**RTRAF RNA transcription, translation and transport factor protein, Bos taurus [Q3T0S7]**

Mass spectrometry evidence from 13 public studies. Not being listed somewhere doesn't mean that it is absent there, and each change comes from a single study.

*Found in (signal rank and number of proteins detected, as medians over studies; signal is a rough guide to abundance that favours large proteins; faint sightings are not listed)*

- MDBK cells | #370 of 3100 (1 study)
- MDBK cells (Bos taurus with Caprine alphaherpesvirus 1) | #380 of 3100 (1 study)
- corpus luteum | #530 of 1700 (1 study)
- kidney | #950 of 5200 (1 study)
- granulosa cells | #960 of 4100 (1 study)
- 8-12 cell embryo | #650 of 1600 (1 study)
- rumen epithelium | #920 of 3000 (1 study)
- 4-6 cell embryo | #690 of 1600 (1 study)
- blastocyst | #820 of 2200 (2 studies, 550 to 1100)
- arcuate nucleus | #1200 of 4300 (1 study)
- endometrial epithelial cells | #870 of 1700 (1 study)
- embryo | #940 of 1700 (1 study)
- submandibular gland | #1300 of 3100 (1 study)
- myoblasts | #2000 of 4800 (1 study)

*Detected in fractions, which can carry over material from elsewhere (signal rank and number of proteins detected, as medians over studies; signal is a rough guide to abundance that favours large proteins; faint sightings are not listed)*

- oviduct, decellularized extracellular matrix | #690 of 2500 (1 study)

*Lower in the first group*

- pregnancy month >7 vs month 1-2 — corpus luteum of German Fleckvieh dairy cows — 1.5-fold (n=8)